## Rattus norvegicus Ankh, Mineralization regulator ANKH [P58366]

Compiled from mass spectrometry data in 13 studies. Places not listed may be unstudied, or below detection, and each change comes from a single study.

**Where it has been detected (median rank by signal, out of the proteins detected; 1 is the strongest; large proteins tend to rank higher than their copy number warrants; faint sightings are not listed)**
* INS-1E cells | rank 2100 of 10000 (1 study)
* C6 cells | rank 850 of 1300 (1 study)
* INS-1 cells | rank 2300 of 5000 (1 study)
* INS-1 832/13 cells | rank 2000 of 3200 (1 study)
* lateral septum | rank 2600 of 3800 (1 study)
* heart | rank 3700 of 6700 (1 study)
* spinal cord | rank 3500 of 5700 (2 studies, 2800 to 4200)
* hippocampus | rank 4900 of 8500 (2 studies, 4300 to 5600)

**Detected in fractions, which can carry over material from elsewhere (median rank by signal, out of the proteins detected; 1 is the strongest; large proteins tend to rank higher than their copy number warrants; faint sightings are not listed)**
* INS-1E cells, membranes | rank 1200 of 9300 (1 study)
* INS-1E cells, nucleus | rank 1500 of 9300 (1 study)
* L6 myoblasts, membranes | rank 1400 of 6200 (1 study)

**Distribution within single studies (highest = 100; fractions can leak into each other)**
* fractions of INS-1E cells: membranes 100, nucleus 89, whole 48, cytoplasm 5

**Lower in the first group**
* angiotumoroid (tumor cells plus microvascular fragments) vs tumor cell spheroid [angiotumoroids of primary rat breast tumor cells co-cultured with adipose-derived microvascular fragments in low-attachment culture vs spheroids of primary rat breast tumor cells grown in low-attachment culture]: 6.4-fold (n=4)
* 1 day of differentiation vs undifferentiated myoblasts [membrane-enriched fraction of rat L6 myoblast cell line differentiated into myotubes]: 1.6-fold (n=3)
* 3 days of differentiation vs undifferentiated myoblasts [membrane-enriched fraction of rat L6 myoblast cell line differentiated into myotubes]: 1.8-fold (n=3)
* 7-day myotubes vs undifferentiated myoblasts [membrane-enriched fraction of rat L6 myoblast cell line differentiated into myotubes]: 2.5-fold (n=3)

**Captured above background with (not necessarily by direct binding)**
* UV crosslinking vs no UV, after pacSph labelling [streptavidin pull-downs of pacSph-labelled sphingolipid-protein complexes from Sgpl1-knockout rat Ins1E cells]: 4.5-fold (n=4, technical repeats)

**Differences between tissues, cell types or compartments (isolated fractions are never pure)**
* cytoplasm vs total lysate [Rattus norvegicus INS-1E cells]: 11-fold lower (n=3)
* membrane fraction vs total lysate [Rattus norvegicus INS-1E cells]: 1.6-fold higher (n=3)
* nucleus vs total lysate [Rattus norvegicus INS-1E cells]: 1.7-fold higher (n=3)